**Inhibitor_I42 domain-containing protein (MMP0638), Methanococcus maripaludis**

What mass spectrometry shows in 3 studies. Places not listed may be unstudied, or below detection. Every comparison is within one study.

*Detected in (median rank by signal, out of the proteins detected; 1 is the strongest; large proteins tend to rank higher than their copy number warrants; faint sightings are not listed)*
cultured cells; #200 of 710 (2 studies, 190 to 200)
cultured cells (Methanococcus maripaludis with Desulfovibrio vulgaris); #2000 of 3000 (1 study)

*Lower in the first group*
HR2 coculture sample 300 vs ancestral coculture — syntrophic coculture of Methanococcus maripaludis and Desulfovibrio vulgaris — 4× (n=5)
HR2 coculture sample 1000 vs ancestral coculture — syntrophic coculture of Methanococcus maripaludis and Desulfovibrio vulgaris — 2.7× (n=5)